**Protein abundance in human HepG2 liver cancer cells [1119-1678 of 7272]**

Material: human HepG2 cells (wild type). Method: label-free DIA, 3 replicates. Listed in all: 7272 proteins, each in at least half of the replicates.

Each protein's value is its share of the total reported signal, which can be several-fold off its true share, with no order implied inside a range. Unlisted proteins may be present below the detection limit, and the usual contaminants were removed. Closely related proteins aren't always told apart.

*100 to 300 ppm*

| gene | protein |
| --- | --- |
| A0A1W2PNV4 | Actin-related protein 2/3 complex subunit 1A |
| ABCE1 | ATP-binding cassette sub-family E member 1 |
| ABCF3 | ATP-binding cassette sub-family F member 3 |
| ABHD14A-ACY1 | Aminoacylase-1 |
| ABI2 | Abl interactor 2 |
| ACOT2 | Acyl-coenzyme A thioesterase 2, mitochondrial |
| ACSF2 | Medium-chain acyl-CoA ligase ACSF2, mitochondrial |
| ACSL5 | Long-chain-fatty-acid--CoA ligase 5 |
| ACSS1 | Acetyl-coenzyme A synthetase 2-like, mitochondrial |
| ACSS3 | Acyl-CoA synthetase short-chain family member 3, mitochondrial |
| ADISSP | Adipose-secreted signaling protein |
| ADRM1 | Proteasomal ubiquitin receptor ADRM1 |
| ADSS2 | Adenylosuccinate synthetase isozyme 2 |
| AGFG2 | Arf-GAP domain and FG repeat-containing protein 2 |
| AIP | AH receptor-interacting protein |
| AKR7A2 | Aflatoxin B1 aldehyde reductase member 2 |
| ANPEP | Aminopeptidase N |
| AP1M1 | AP-1 complex subunit mu-1 |
| AP2A1 | AP-2 complex subunit alpha-1 |
| ARGLU1 | Arginine and glutamate-rich protein 1 |
| ARPC2 | Actin-related protein 2/3 complex subunit 2 |
| ASF1B | Histone chaperone ASF1B |
| ASS1 | Argininosuccinate synthase |
| ATOX1 | Copper transport protein ATOX1 |
| ATP1B1 | Sodium/potassium-transporting ATPase subunit beta-1 |
| BCAP31 | B-cell receptor-associated protein 31 |
| BCCIP | BRCA2 and CDKN1A-interacting protein |
| BCLAF1 | Bcl-2-associated transcription factor 1 |
| BDH2 | Dehydrogenase/reductase SDR family member 6 |
| BZW2 | eIF5-mimic protein 1 |
| C1orf198 | Uncharacterized protein C1orf198 |
| C3 | Complement C3 |
| CADM1 | Cell adhesion molecule 1 |
| CAMK2D | Calcium/calmodulin-dependent protein kinase type II subunit delta |
| CCDC86 | Coiled-coil domain-containing protein 86 |
| CD2AP | CD2-associated protein |
| CDC5L | Cell division cycle 5-like protein |
| CDK12 | Cyclin-dependent kinase 12 |
| CDK5RAP3 | CDK5 regulatory subunit-associated protein 3 |
| CDV3 | Protein CDV3 homolog |
| CEACAM1 | Cell adhesion molecule CEACAM1 |
| CELF1 | CUGBP Elav-like family member 1 |
| CES2 | Cocaine esterase |
| CHDH | Choline dehydrogenase, mitochondrial |
| CHMP3 | Charged multivesicular body protein 3 |
| CIAO2B | Cytosolic iron-sulfur assembly component 2B |
| CNP | 2',3'-cyclic-nucleotide 3'-phosphodiesterase |
| COA3 | Cytochrome c oxidase assembly factor 3 homolog, mitochondrial |
| COPB1 | Coatomer subunit beta |
| CPVL | Probable serine carboxypeptidase CPVL |
| CRKL | Crk-like protein |
| CSTF2 | Cleavage stimulation factor subunit 2 |
| DBNL | Drebrin-like protein |
| DDB1 | DNA damage-binding protein 1 |
| DDI2 | Protein DDI1 homolog 2 |
| DDX10 | Probable ATP-dependent RNA helicase DDX10 |
| DDX18 | ATP-dependent RNA helicase DDX18 |
| DDX42 | ATP-dependent RNA helicase DDX42 |
| DDX56 | Probable ATP-dependent RNA helicase DDX56 |
| DDX6 | Probable ATP-dependent RNA helicase DDX6 |
| DENR | Density-regulated protein |
| DERPC | Decreased expression in renal and prostate cancer protein |
| DKC1 | H/ACA ribonucleoprotein complex subunit DKC1 |
| DNAAF9 | Dynein axonemal assembly factor 9 |
| DNAJB11 | DnaJ homolog subfamily B member 11 |
| DNAJC9 | DnaJ homolog subfamily C member 9 |
| DRG1 | Developmentally-regulated GTP-binding protein 1 |
| E9PSI1 | Transmembrane 9 superfamily member |
| EBNA1BP2 | Probable rRNA-processing protein EBP2 |
| EHHADH | Peroxisomal bifunctional enzyme |
| EIF3F | Eukaryotic translation initiation factor 3 subunit F |
| EIF3K | Eukaryotic translation initiation factor 3 subunit K |
| EIF3L | Eukaryotic translation initiation factor 3 subunit L |
| EIF3M | Eukaryotic translation initiation factor 3 subunit M |
| EIF4E | Eukaryotic translation initiation factor 4E |
| ENO2 | Gamma-enolase |
| ENSA | Alpha-endosulfine |
| ENY2 | Transcription and mRNA export factor ENY2 |
| EPPK1 | Epiplakin |
| ERAL1 | GTPase Era, mitochondrial |
| ERLIN2 | Erlin-2 |
| ERP44 | Endoplasmic reticulum resident protein 44 |
| ETHE1 | Persulfide dioxygenase ETHE1, mitochondrial |
| F11R | Junctional adhesion molecule A |
| FAM98B | Protein FAM98B |
| FARSA | Phenylalanine--tRNA ligase alpha subunit |
| FDFT1 | Squalene synthase |
| FDPS | Farnesyl pyrophosphate synthase |
| FN1 | Fibronectin |
| FN3K | Fructosamine-3-kinase |
| GAMT | Guanidinoacetate N-methyltransferase |
| GAR1 | H/ACA ribonucleoprotein complex subunit 1 |
| GATD3 | Glutamine amidotransferase-like class 1 domain-containing protein 3, mitochondrial |
| GFUS | GDP-L-fucose synthase |
| GGA1 | ADP-ribosylation factor-binding protein GGA1 |
| GK | Glycerol kinase |
| GLS | Glutaminase kidney isoform, mitochondrial |
| GMPS | GMP synthase [glutamine-hydrolyzing] |
| GNB2 | Guanine nucleotide-binding protein G(I)/G(S)/G(T) subunit beta-2 |
| GPD1 | Glycerol-3-phosphate dehydrogenase [NAD(+)], cytoplasmic |
| GPHN | Gephyrin |
| GSTK1 | Glutathione S-transferase kappa 1 |
| GTF2I | General transcription factor II-I |
| H3-7 | H3.7 histone (putative) |
| HAGH | Hydroxyacylglutathione hydrolase, mitochondrial |
| HARS2 | Histidine--tRNA ligase, mitochondrial |
| HAT1 | Histone acetyltransferase type B catalytic subunit |
| HGS | Hepatocyte growth factor-regulated tyrosine kinase substrate |
| HIBCH | 3-hydroxyisobutyryl-CoA hydrolase, mitochondrial |
| HNMT | Histamine N-methyltransferase |
| HNRNPH2 | Heterogeneous nuclear ribonucleoprotein H2 |
| HNRNPUL1 | Heterogeneous nuclear ribonucleoprotein U-like protein 1 |
| HSPA4L | Heat shock 70 kDa protein 4L |
| HTRA2 | Serine protease HTRA2, mitochondrial |
| IARS1 | Isoleucine--tRNA ligase, cytoplasmic |
| IDH3A | Isocitrate dehydrogenase [NAD] subunit alpha, mitochondrial |
| IGF2 | Insulin-like growth factor 2 |
| IKBIP | Inhibitor of nuclear factor kappa-B kinase-interacting protein |
| IL6ST | Interleukin-6 receptor subunit beta |
| ILF2 | Interleukin enhancer-binding factor 2 |
| ILKAP | Integrin-linked kinase-associated serine/threonine phosphatase 2C |
| IPO4 | Importin-4 |
| IPO5 | Importin-5 |
| IPO7 | Importin-7 |
| IQGAP1 | Ras GTPase-activating-like protein IQGAP1 |
| IRF2BP2 | Interferon regulatory factor 2-binding protein 2 |
| ISG15 | Ubiquitin-like protein ISG15 |
| ISOC1 | Isochorismatase domain-containing protein 1 |
| ISOC2 | Isochorismatase domain-containing protein 2 |
| IVD | Isovaleryl-CoA dehydrogenase, mitochondrial |
| IWS1 | Protein IWS1 homolog |
| KARS1 | Lysine--tRNA ligase |
| KGD4 | Alpha-ketoglutarate dehydrogenase component 4 |
| KPNA3 | Importin subunit alpha-4 |
| KTN1 | Kinectin |
| KYNU | Kynureninase |
| LAMA5 | Laminin subunit alpha-5 |
| LAMB1 | Laminin subunit beta-1 |
| LAMP2 | Lysosome-associated membrane glycoprotein 2 |
| LAMTOR1 | Ragulator complex protein LAMTOR1 |
| LARS1 | Leucine--tRNA ligase, cytoplasmic |
| LBR | Delta(14)-sterol reductase LBR |
| LETM1 | Mitochondrial proton/calcium exchanger protein |
| LIN28B | Lin-28 homolog B |
| LIN7C | Protein lin-7 homolog C |
| LRPAP1 | Alpha-2-macroglobulin receptor-associated protein |
| LSM1 | U6 snRNA-associated Sm-like protein LSm1 |
| LSM8 | U6 snRNA-associated Sm-like protein LSm8 |
| LUZP1 | Leucine zipper protein 1 |
| LYPLA2 | Acyl-protein thioesterase 2 |
| MAPK3 | Mitogen-activated protein kinase 3 |
| MCM2 | DNA replication licensing factor MCM2 |
| MCM5 | DNA replication licensing factor MCM5 |
| MCM7 | DNA replication licensing factor MCM7 |
| METAP1 | Methionine aminopeptidase 1 |
| MLEC | Malectin |
| MMUT | Methylmalonyl-CoA mutase, mitochondrial |
| MRPL14 | Large ribosomal subunit protein uL14m |
| MRPL20 | Large ribosomal subunit protein bL20m |
| MRPL4 | Large ribosomal subunit protein uL4m |
| MRPL44 | Large ribosomal subunit protein mL44 |
| MRPL46 | Large ribosomal subunit protein mL46 |
| MRPL49 | Large ribosomal subunit protein mL49 |
| MRPL55 | Large ribosomal subunit protein mL55 |
| MRPL58 | Large ribosomal subunit protein mL62 |
| MRPS28 | Small ribosomal subunit protein bS1m |
| MRPS7 | Small ribosomal subunit protein uS7m |
| MRPS9 | Small ribosomal subunit protein uS9m |
| MSH2 | DNA mismatch repair protein Msh2 |
| MTAP | S-methyl-5'-thioadenosine phosphorylase |
| MTHFS | 5-formyltetrahydrofolate cyclo-ligase |
| MTSS2 | Protein MTSS 2 |
| MYCBP | c-Myc-binding protein |
| MYL1/MYL3 | Myosin light chain 1/3, skeletal muscle isoform |
| MYO1B | Unconventional myosin-Ib |
| NAA10 | N-alpha-acetyltransferase 10 |
| NAGPA | N-acetylglucosamine-1-phosphodiester alpha-N-acetylglucosaminidase |
| NAMPT | Nicotinamide phosphoribosyltransferase |
| NCEH1 | Neutral cholesterol ester hydrolase 1 |
| NCSTN | Nicastrin |
| NDRG3 | Protein NDRG3 |
| NDUFA7 | NADH dehydrogenase [ubiquinone] 1 alpha subcomplex subunit 7 |
| NDUFS4 | NADH dehydrogenase [ubiquinone] iron-sulfur protein 4, mitochondrial |
| NDUFS8 | NADH dehydrogenase [ubiquinone] iron-sulfur protein 8, mitochondrial |
| NDUFV1 | NADH dehydrogenase [ubiquinone] flavoprotein 1, mitochondrial |
| NEDD8 | Ubiquitin-like protein NEDD8 |
| NFAT5 | Nuclear factor of activated T-cells 5 |
| NIFK | MKI67 FHA domain-interacting nucleolar phosphoprotein |
| NNT | NAD(P) transhydrogenase, mitochondrial |
| NOB1 | RNA-binding protein NOB1 |
| NOL7 | U3 small nucleolar RNA-associated protein NOL7 |
| NOLC1 | Nucleolar and coiled-body phosphoprotein 1 |
| NOP9 | Nucleolar protein 9 |
| NPM3 | Nucleoplasmin-3 |
| NPTN | Neuroplastin |
| NSDHL | Sterol-4-alpha-carboxylate 3-dehydrogenase, decarboxylating |
| NSUN2 | RNA cytosine C(5)-methyltransferase NSUN2 |
| NUCB1 | Nucleobindin-1 |
| NUDT21 | Cleavage and polyadenylation specificity factor subunit 5 |
| NUP205 | Nuclear pore complex protein Nup205 |
| NUP214 | Nuclear pore complex protein Nup214 |
| OTUB1 | Ubiquitin thioesterase OTUB1 |
| P4HA1 | Prolyl 4-hydroxylase subunit alpha-1 |
| PC | Pyruvate carboxylase, mitochondrial |
| PCYOX1 | Prenylcysteine oxidase 1 |
| PDAP1 | 28 kDa heat- and acid-stable phosphoprotein |
| PDCD10 | Programmed cell death protein 10 |
| PDCD11 | Protein RRP5 homolog |
| PDLIM5 | PDZ and LIM domain protein 5 |
| PDXK | Pyridoxal kinase |
| PECR | Peroxisomal trans-2-enoyl-CoA reductase |
| PEPD | Xaa-Pro dipeptidase |
| PES1 | Pescadillo homolog |
| PEX13 | Peroxisomal membrane protein PEX13 |
| PFDN4 | Prefoldin subunit 4 |
| PFDN5 | Prefoldin subunit 5 |
| PFDN6 | Prefoldin subunit 6 |
| PFKL | ATP-dependent 6-phosphofructokinase, liver type |
| PHYHIPL | Phytanoyl-CoA hydroxylase-interacting protein-like |
| PIN1 | Peptidyl-prolyl cis-trans isomerase NIMA-interacting 1 |
| PIN4 | Peptidyl-prolyl cis-trans isomerase NIMA-interacting 4 |
| PLLP | Plasmolipin |
| PMPCB | Mitochondrial-processing peptidase subunit beta |
| PNPT1 | Polyribonucleotide nucleotidyltransferase 1, mitochondrial |
| POLDIP3 | Polymerase delta-interacting protein 3 |
| POLE3 | DNA polymerase epsilon subunit 3 |
| POLR1D | DNA-directed RNA polymerases I and III subunit RPAC2 |
| POLR1E | DNA-directed RNA polymerase I subunit RPA49 |
| POLR2L | DNA-directed RNA polymerases I, II, and III subunit RPABC5 |
| POMGNT1 | Protein O-linked-mannose beta-1,2-N-acetylglucosaminyltransferase 1 |
| PON2 | Paraoxonase |
| PPIH | Peptidyl-prolyl cis-trans isomerase H |
| PPP2CA | Serine/threonine-protein phosphatase 2A catalytic subunit alpha isoform |
| PRKDC | DNA-dependent protein kinase catalytic subunit |
| PRKRA | Interferon-inducible double-stranded RNA-dependent protein kinase activator A |
| PRPF40A | Pre-mRNA-processing factor 40 homolog A |
| PRPF6 | Pre-mRNA-processing factor 6 |
| PRRC1 | Protein PRRC1 |
| PSMB2 | Proteasome subunit beta type-2 |
| PSMB3 | Proteasome subunit beta type-3 |
| PSMD1 | 26S proteasome non-ATPase regulatory subunit 1 |
| PSMD13 | 26S proteasome non-ATPase regulatory subunit 13 |
| PSMD5 | 26S proteasome non-ATPase regulatory subunit 5 |
| PSMD7 | 26S proteasome non-ATPase regulatory subunit 7 |
| PSMD8 | 26S proteasome non-ATPase regulatory subunit 8 |
| PTPN11 | Tyrosine-protein phosphatase non-receptor type 11 |
| PYGB | Glycogen phosphorylase, brain form |
| QDPR | Dihydropteridine reductase |
| RAB1A | Ras-related protein Rab-1A |
| RAB1B | Ras-related protein Rab-1B |
| RALB | Ras-related protein Ral-B |
| RANBP2 | E3 SUMO-protein ligase RanBP2 |
| RBM17 | Splicing factor 45 |
| RBM28 | RNA-binding protein 28 |
| RCC1L | RCC1-like G exchanging factor-like protein |
| RCN1 | Reticulocalbin-1 |
| RECQL5 | ATP-dependent DNA helicase Q5 |
| RHOB | Rho-related GTP-binding protein RhoB |
| RNASEH1 | Ribonuclease H1 |
| RNPEP | Aminopeptidase B |
| RO60 | RNA-binding protein RO60 |
| ROCK2 | Rho-associated protein kinase 2 |
| ROMO1 | Reactive oxygen species modulator 1 |
| RPIA | Ribose-5-phosphate isomerase |
| RPL7L1 | Ribosomal protein uL30-like |
| RPRD1A | Regulation of nuclear pre-mRNA domain-containing protein 1A |
| RTCA | RNA 3'-terminal phosphate cyclase |
| RTRAF | RNA transcription, translation and transport factor protein |
| S100A6 | Protein S100-A6 |
| SARS2 | Serine--tRNA ligase, mitochondrial |
| SART3 | Spliceosome associated factor 3, U4/U6 recycling protein |
| SBDS | Ribosome maturation protein SBDS |
| SCARB1 | Scavenger receptor class B member 1 |
| SCD | Stearoyl-CoA desaturase |
| SCO1 | Protein SCO1 homolog, mitochondrial |
| SDF2L1 | Stromal cell-derived factor 2-like protein 1 |
| SDF4 | 45 kDa calcium-binding protein |
| SEC24C | Protein transport protein Sec24C |
| SF3B3 | Splicing factor 3B subunit 3 |
| SLC25A11 | Mitochondrial 2-oxoglutarate/malate carrier protein |
| SMARCA4 | SWI/SNF related BAF chromatin remodeling complex subunit ATPase 4 |
| SRP54 | Signal recognition particle subunit SRP54 |
| SRP68 | Signal recognition particle subunit SRP68 |
| SRP72 | Signal recognition particle subunit SRP72 |
| SRPRB | Signal recognition particle receptor subunit beta |
| SRSF11 | Serine/arginine-rich splicing factor 11 |
| SSR1 | Translocon-associated protein subunit alpha |
| STOM | Stomatin |
| STOML2 | Stomatin-like protein 2, mitochondrial |
| STRAP | Serine-threonine kinase receptor-associated protein |
| STUB1 | E3 ubiquitin-protein ligase CHIP |
| SUPT4H1 | Transcription elongation factor SPT4 |
| TACO1 | Translational activator of cytochrome c oxidase 1 |
| TARDBP | TAR DNA-binding protein 43 |
| TFPI | Tissue factor pathway inhibitor |
| THBS1 | Thrombospondin-1 |
| THOP1 | Thimet oligopeptidase |
| TIA1 | Cytotoxic granule associated RNA binding protein TIA1 |
| TMED9 | Transmembrane emp24 domain-containing protein 9 |
| TMX2 | Thioredoxin-related transmembrane protein 2 |
| TOMM40 | Mitochondrial import receptor subunit TOM40 homolog |
| TOP2A | DNA topoisomerase 2-alpha |
| TOR1AIP1 | Torsin-1A-interacting protein 1 |
| TPR | Nucleoprotein TPR |
| TRIM25 | E3 ubiquitin/ISG15 ligase TRIM25 |
| TRMT10C | tRNA methyltransferase 10 homolog C |
| TST | Thiosulfate sulfurtransferase |
| TWF1 | Twinfilin-1 |
| UBE2L3 | Ubiquitin-conjugating enzyme E2 L3 |
| UBE2M | NEDD8-conjugating enzyme Ubc12 |
| UBTF | Nucleolar transcription factor 1 |
| UPF1 | Regulator of nonsense transcripts 1 |
| UROD | Uroporphyrinogen decarboxylase |
| UTP6 | U3 small nucleolar RNA-associated protein 6 homolog |
| VPS4A | Vacuolar protein sorting-associated protein 4A |
| VPS72 | Vacuolar protein sorting-associated protein 72 homolog |
| WIPF2 | WAS/WASL-interacting protein family member 2 |
| XRN2 | 5'-3' exoribonuclease 2 |
| YY1 | Transcriptional repressor protein YY1 |
| ZCCHC2 | Zinc finger CCHC domain-containing protein 2 |
| ZNF207 | BUB3-interacting and GLEBS motif-containing protein ZNF207 |
| ZNF326 | DBIRD complex subunit ZNF326 |
| ZNF512 | Zinc finger protein 512 |
| ZNF706 | Zinc finger protein 706 |
| ZYX | Zyxin |

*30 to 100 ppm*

| gene | protein name |
| --- | --- |
| A0A8I5KWQ7 | Krev interaction trapped protein 1 |
| ACO1 | Cytoplasmic aconitate hydratase |
| ACSS2 | Acetyl-coenzyme A synthetase, cytoplasmic |
| ADAM9 | Disintegrin and metalloproteinase domain-containing protein 9 |
| ADD1 | Alpha-adducin |
| ADSL | Adenylosuccinate lyase |
| AFG3L2 | Mitochondrial inner membrane m-AAA protease component AFG3L2 |
| AGFG1 | Arf-GAP domain and FG repeat-containing protein 1 |
| AGRN | Agrin |
| AMPD2 | AMP deaminase 2 |
| AP2B1 | AP-2 complex subunit beta |
| APPL1 | DCC-interacting protein 13-alpha |
| ARID3A | AT-rich interactive domain-containing protein 3A |
| ATP13A1 | Endoplasmic reticulum transmembrane helix translocase |
| ATP5PF | ATP synthase peripheral stalk subunit F6, mitochondrial |
| ATXN2L | Ataxin-2-like protein |
| B2M | Beta-2-microglobulin |
| BCL7C | B-cell CLL/lymphoma 7 protein family member C |
| BOP1 | Ribosome biogenesis protein BOP1 |
| BPNT1 | 3'(2'),5'-bisphosphate nucleotidase 1 |
| BZW1 | eIF5-mimic protein 2 |
| C11orf98 | Uncharacterized protein C11orf98 |
| CASP3 | Caspase-3 |
| CCDC12 | Coiled-coil domain-containing protein 12 |
| CCDC124 | Coiled-coil domain-containing protein 124 |
| CD320 | CD320 antigen |
| CD7 | T-cell antigen CD7 |
| CGGBP1 | CGG triplet repeat-binding protein 1 |
| CHRAC1 | Chromatin accessibility complex protein 1 |
| CIC | Protein capicua homolog |
| CKS2 | Cyclin-dependent kinases regulatory subunit 2 |
| CLTB | Clathrin light chain B |
| CLUH | Clustered mitochondria protein homolog |
| CNPY3 | Protein canopy homolog 3 |
| COPE | Coatomer subunit epsilon |
| COX7A2 | Cytochrome c oxidase subunit 7A2, mitochondrial |
| COX7C | Cytochrome c oxidase subunit 7C, mitochondrial |
| CPOX | Oxygen-dependent coproporphyrinogen-III oxidase, mitochondrial |
| CTPS2 | CTP synthase 2 |
| CUL2 | Cullin-2 |
| CXADR | Coxsackievirus and adenovirus receptor |
| CYB5R3 | NADH-cytochrome b5 reductase 3 |
| DBN1 | Drebrin |
| DCAF13 | DDB1- and CUL4-associated factor 13 |
| DCK | Deoxycytidine kinase |
| DCTN3 | Dynactin subunit 3 |
| DDX23 | Probable ATP-dependent RNA helicase DDX23 |
| DDX39A | ATP-dependent RNA helicase DDX39A |
| DDX47 | Probable ATP-dependent RNA helicase DDX47 |
| DHX15 | ATP-dependent RNA helicase DHX15 |
| DNAJA3 | DnaJ homolog subfamily A member 3, mitochondrial |
| DNAJC8 | DnaJ homolog subfamily C member 8 |
| DNM2 | Dynamin-2 |
| DNM3 | Dynamin-3 |
| DPM1 | Dolichol-phosphate mannosyltransferase subunit 1 |
| DPP3 | Dipeptidyl peptidase 3 |
| DPP4 | Dipeptidyl peptidase 4 |
| DTD1 | D-aminoacyl-tRNA deacylase 1 |
| EARS2 | Nondiscriminating glutamyl-tRNA synthetase EARS2, mitochondrial |
| EDC4 | Enhancer of mRNA-decapping protein 4 |
| EEA1 | Early endosome antigen 1 |
| EIF1 | Eukaryotic translation initiation factor 1 |
| EIF2A | Eukaryotic translation initiation factor 2A |
| EIF3E | Eukaryotic translation initiation factor 3 subunit E |
| EIF4A2 | Eukaryotic initiation factor 4A-II |
| EIF4G2 | Eukaryotic translation initiation factor 4 gamma 2 |
| EMC7 | Endoplasmic reticulum membrane protein complex subunit 7 |
| EMG1 | Ribosomal RNA small subunit methyltransferase NEP1 |
| EXOSC10 | Exosome complex component 10 |
| EXOSC6 | Exosome complex component MTR3 |
| FCHSD2 | F-BAR and double SH3 domains protein 2 |
| FGFR4 | Fibroblast growth factor receptor 4 |
| FIP1L1 | Pre-mRNA 3'-end-processing factor FIP1 |
| FTO | Alpha-ketoglutarate-dependent dioxygenase FTO |
| GCLM | Glutamate--cysteine ligase regulatory subunit |
| GFM1 | Elongation factor G, mitochondrial |
| GINS3 | DNA replication complex GINS protein PSF3 |
| GLDC | Glycine dehydrogenase (decarboxylating), mitochondrial |
| GMFB | Glia maturation factor beta |
| GNAI3 | Guanine nucleotide-binding protein G(i) subunit alpha-3 |
| GORASP2 | Golgi reassembly-stacking protein 2 |
| GRB2 | Growth factor receptor-bound protein 2 |
| GSN | Gelsolin |
| GTF3C1 | General transcription factor 3C polypeptide 1 |
| GTPBP4 | GTP-binding protein 4 |
| HDAC1 | Histone deacetylase 1 |
| HDDC2 | 5'-deoxynucleotidase HDDC2 |
| HEBP2 | Heme-binding protein 2 |
| HIGD1A | HIG1 domain family member 1A, mitochondrial |
| HINT2 | Adenosine 5'-monophosphoramidase HINT2 |
| HNRNPM | Heterogeneous nuclear ribonucleoprotein M |
| IARS2 | Isoleucine--tRNA ligase, mitochondrial |
| JUP | Junction plakoglobin |
| LMO7 | LIM domain only protein 7 |
| LONP2 | Lon protease homolog 2, peroxisomal |
| LSM2 | U6 snRNA-associated Sm-like protein LSm2 |
| LSM6 | U6 snRNA-associated Sm-like protein LSm6 |
| LSS | Lanosterol synthase |
| LTA4H | Leukotriene A-4 hydrolase |
| LYAR | Cell growth-regulating nucleolar protein |
| LYRM7 | Complex III assembly factor LYRM7 |
| M6PR | Cation-dependent mannose-6-phosphate receptor |
| MAPK9 | Mitogen-activated protein kinase 9 |
| METAP2 | Methionine aminopeptidase 2 |
| MIX23 | Protein MIX23 |
| MOGS | Mannosyl-oligosaccharide glucosidase |
| MORF4L1 | Mortality factor 4-like protein 1 |
| MPI | Mannose-6-phosphate isomerase |
| MRPL16 | Large ribosomal subunit protein uL16m |
| MRPL2 | Large ribosomal subunit protein uL2m |
| MRPL52 | Large ribosomal subunit protein mL52 |
| MRPL53 | Large ribosomal subunit protein mL53 |
| MRPS14 | Small ribosomal subunit protein uS14m |
| MRPS18B | Small ribosomal subunit protein mS40 |
| MSH6 | DNA mismatch repair protein Msh6 |
| MTDH | Protein LYRIC |
| MTHFD1L | Monofunctional C1-tetrahydrofolate synthase, mitochondrial |
| MTTP | Microsomal triglyceride transfer protein large subunit |
| NAA50 | N-alpha-acetyltransferase 50 |
| NAGK | N-acetyl-D-glucosamine kinase |
| NCAPG | Condensin complex subunit 3 |
| NDUFA10 | NADH dehydrogenase [ubiquinone] 1 alpha subcomplex subunit 10, mitochondrial |
| NDUFA4 | Cytochrome c oxidase subunit NDUFA4 |
| NECAP2 | Adaptin ear-binding coat-associated protein 2 |
| NEDD4L | E3 ubiquitin-protein ligase NEDD4-like |
| NELFA | Negative elongation factor A |
| NEMF | Ribosome quality control complex subunit NEMF |
| NFKB1 | Nuclear factor NF-kappa-B p105 subunit |
| NFS1 | Cysteine desulfurase |
| NOP14 | Nucleolar protein 14 |
| NOP16 | Nucleolar protein 16 |
| NT5DC1 | 5'-nucleotidase domain-containing protein 1 |
| NTPCR | Cancer-related nucleoside-triphosphatase |
| NUBP1 | Cytosolic Fe-S cluster assembly factor NUBP1 |
| OAT | Ornithine aminotransferase, mitochondrial |
| P3H1 | Prolyl 3-hydroxylase 1 |
| PCYT1A | Choline-phosphate cytidylyltransferase A |
| PDIA5 | Protein disulfide-isomerase A5 |
| PDXP | Chronophin |
| PFAS | Phosphoribosylformylglycinamidine synthase |
| PGAM5 | Serine/threonine-protein phosphatase PGAM5, mitochondrial |
| PGM1 | Phosphoglucomutase-1 |
| PIPOX | Peroxisomal sarcosine oxidase |
| PIR | Pirin |
| PITRM1 | Presequence protease, mitochondrial |
| PLCG1 | 1-phosphatidylinositol 4,5-bisphosphate phosphodiesterase gamma-1 |
| PLOD1 | Procollagen-lysine,2-oxoglutarate 5-dioxygenase 1 |
| PMPCA | Mitochondrial-processing peptidase subunit alpha |
| PPAT | Amidophosphoribosyltransferase |
| PPM1B | Protein phosphatase 1B |
| PPME1 | Protein phosphatase methylesterase 1 |
| PPP1CB | Serine/threonine-protein phosphatase PP1-beta catalytic subunit |
| PPP1R14B | Protein phosphatase 1 regulatory subunit 14B |
| PPP1R8 | Nuclear inhibitor of protein phosphatase 1 |
| PPT1 | Palmitoyl-protein thioesterase 1 |
| PRKAR2A | cAMP-dependent protein kinase type II-alpha regulatory subunit |
| PRKCA | Protein kinase C alpha type |
| PRPS1 | Ribose-phosphate pyrophosphokinase 1 |
| PSMB7 | Proteasome subunit beta type-7 |
| PSMD10 | 26S proteasome non-ATPase regulatory subunit 10 |
| PSMD12 | 26S proteasome non-ATPase regulatory subunit 12 |
| PTK7 | Inactive tyrosine-protein kinase 7 |
| RAB8A | Ras-related protein Rab-8A |
| RAD21 | Double-strand-break repair protein rad21 homolog |
| RAD50 | DNA repair protein RAD50 |
| RANBP3 | Ran-binding protein 3 |
| RBBP7 | Histone-binding protein RBBP7 |
| RBM22 | Pre-mRNA-splicing factor RBM22 |
| RBM4 | RNA-binding protein 4 |
| RBM8A | RNA-binding protein 8A |
| REEP6 | Receptor expression-enhancing protein 6 |
| REXO2 | Oligoribonuclease, mitochondrial |
| RNF20 | E3 ubiquitin-protein ligase BRE1A |
| RPA3 | Replication protein A 14 kDa subunit |
| RRP1 | Ribosomal RNA processing protein 1 homolog A |
| S100A11 | Protein S100-A11 |
| SAFB2 | Scaffold attachment factor B2 |
| SCRN1 | Secernin-1 |
| SEC23IP | SEC23-interacting protein |
| SEC61B | Protein transport protein Sec61 subunit beta |
| SEC62 | Translocation protein SEC62 |
| SEH1L | Nucleoporin SEH1 |
| SEPTIN11 | Septin-11 |
| SERPINB6 | Serpin B6 |
| SF3A2 | Splicing factor 3A subunit 2 |
| SHPK | Sedoheptulokinase |
| SLC4A1AP | Kanadaptin |
| SMAP | Small acidic protein |
| SMARCE1 | SWI/SNF-related matrix-associated actin-dependent regulator of chromatin subfamily E member 1 |
| SMC2 | Structural maintenance of chromosomes protein 2 |
| SMU1 | WD40 repeat-containing protein SMU1 |
| SMYD5 | Protein-lysine N-trimethyltransferase SMYD5 |
| SNAP29 | Synaptosomal-associated protein 29 |
| SNX12 | Sorting nexin-12 |
| SNX6 | Sorting nexin-6 |
| SPATS2L | SPATS2-like protein |
| SPPL2A | Signal peptide peptidase-like 2A |
| SPTLC1 | Serine palmitoyltransferase 1 |
| SRP19 | Signal recognition particle 19 kDa protein |
| SSU72 | RNA polymerase II subunit A C-terminal domain phosphatase SSU72 |
| STAM | Signal transducing adapter molecule 1 |
| STARD10 | START domain-containing protein 10 |
| STX4 | Syntaxin-4 |
| STX7 | Syntaxin-7 |
| SULT1A3/SULT1A4 | Sulfotransferase 1A3 |
| TAPBP | Tapasin |
| TAX1BP3 | Tax1-binding protein 3 |
| TCIRG1 | V-type proton ATPase 116 kDa subunit a 3 |
| TFB1M | Dimethyladenosine transferase 1, mitochondrial |
| TFG | Protein TFG |
| THOC3 | THO complex subunit 3 |
| THUMPD1 | THUMP domain-containing protein 1 |
| THYN1 | Thymocyte nuclear protein 1 |
| TIMM9 | Mitochondrial import inner membrane translocase subunit Tim9 |
| TK1 | Thymidine kinase, cytosolic |
| TOLLIP | Toll-interacting protein |
| TPP1 | Tripeptidyl-peptidase 1 |
| TRIM33 | E3 ubiquitin-protein ligase TRIM33 |
| UAP1L1 | UDP-N-acetylhexosamine pyrophosphorylase-like protein 1 |
| UBA3 | NEDD8-activating enzyme E1 catalytic subunit |
| UBE2K | Ubiquitin-conjugating enzyme E2 K |
| UCHL3 | Ubiquitin carboxyl-terminal hydrolase isozyme L3 |
| UFM1 | Ubiquitin-fold modifier 1 |
| UHRF1 | E3 ubiquitin-protein ligase UHRF1 |
| UNC45A | Protein unc-45 homolog A |
| USP14 | Ubiquitin carboxyl-terminal hydrolase 14 |
| VAMP3 | Vesicle-associated membrane protein 3 |
| WDR5 | WD repeat-containing protein 5 |
| WDR77 | Methylosome protein WDR77 |
| WRNIP1 | ATPase WRNIP1 |
| XPO5 | Exportin-5 |
| XYLB | Xylulose kinase |
| ZC3H11A | Zinc finger CCCH domain-containing protein 11A |
| ZNRD2 | Protein ZNRD2 |
| ZPR1 | Zinc finger protein ZPR1 |